**Danio rerio papss2a (3-phosphoadenosine 5-phosphosulfate synthase 2a)**

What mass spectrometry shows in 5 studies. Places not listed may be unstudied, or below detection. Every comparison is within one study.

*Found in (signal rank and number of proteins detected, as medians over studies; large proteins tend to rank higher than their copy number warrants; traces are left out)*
sperm  #320 of 4700 (1 study)
liver  #750 of 5200 (1 study)
larva  #1300 of 6000 (1 study)
atrium  #1800 of 5300 (1 study)
ventricle  #2300 of 5000 (1 study)
larval trunk  #3900 of 5700 (1 study)

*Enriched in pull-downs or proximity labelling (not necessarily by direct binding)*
AHA-labeled (4 mM, 48 h) vs unlabeled control, in BONCAT (DBCO-agarose click) pull-downs from whole zebrafish larvae: 4.4x (n=3)